PA3849, Nucleoid-associated protein PA3849, Pseudomonas aeruginosa

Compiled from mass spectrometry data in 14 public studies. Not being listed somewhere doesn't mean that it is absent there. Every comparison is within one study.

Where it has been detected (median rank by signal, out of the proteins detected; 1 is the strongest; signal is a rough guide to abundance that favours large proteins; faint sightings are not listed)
* cultured cells (Pseudomonas aeruginosa with Pseudomonas phage phiKZ): #840 of 3000 (2 studies, 740 to 940)
* cultured cells (Pseudomonas aeruginosa with Pseudomonas phage WCHPA-P1): #920 of 3400 (1 study)
* cultured cells: #900 of 2800 (11 studies, middle half 780 to 1100)
* intracellular in epithelial cells (Pseudomonas aeruginosa with Homo sapiens): #2600 of 4200 (1 study)

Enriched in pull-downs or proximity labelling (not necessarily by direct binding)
* heme probe IW02 vs DMSO [probe-labelled, biotin-enriched proteins from Pseudomonas aeruginosa PAO1 cells]: 2.5-fold (n=4)